== dut – Deoxyuridine 5'-triphosphate nucleotidohydrolase in Pseudomonas putida ==

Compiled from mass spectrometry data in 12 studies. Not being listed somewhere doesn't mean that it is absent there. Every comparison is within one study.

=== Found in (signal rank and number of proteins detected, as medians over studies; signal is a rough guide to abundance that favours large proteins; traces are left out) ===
• cultured cells	rank 1300 of 2000 (11 studies, middle half 1000 to 1400)

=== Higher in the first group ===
• engineered Pseudomonas putida KT2440 strain grown in M9 minimal medium | p-coumarate added to D-alanine and L-malate vs D-alanine and L-malate alone | 1.5x (n=3)
• genome-reduced Pseudomonas putida KT2440 SEM1.4 cells grown on acetate minimal medium | acetate-evolved clone vs parental strain, both grown in 100 mM acetate | 5.4x (n=4)

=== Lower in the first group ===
• Pseudomonas putida KT2440 wild-type strain cultures | acetate vs glucose as carbon source | 1.7x (n=3)
• Pseudomonas putida KT2440 CRISPRi strains engineered for isoprenol production | CRISPRi PP_0368+PP_0812+PP_0813+PP_0815 vs control strain | 2x (n=3)
• Pseudomonas putida KT2440 CRISPRi strains engineered for isoprenol production | CRISPRi PP_0368+PP_0812+PP_0815+PP_2136 vs control strain | 2x (n=3)
• Pseudomonas putida KT2440 CRISPRi strains engineered for isoprenol production | CRISPRi PP_0813+PP_0814+PP_0815 vs control strain | 2.4x (n=3)
• Pseudomonas putida KT2440 CRISPRi strains engineered for isoprenol production | CRISPRi PP_0814+PP_0815+PP_1506 vs control strain | 2x (n=3)
• Pseudomonas putida KT2440 cells | 50 uM PQQ vs DMSO, start-phase culture | 2x (n=4)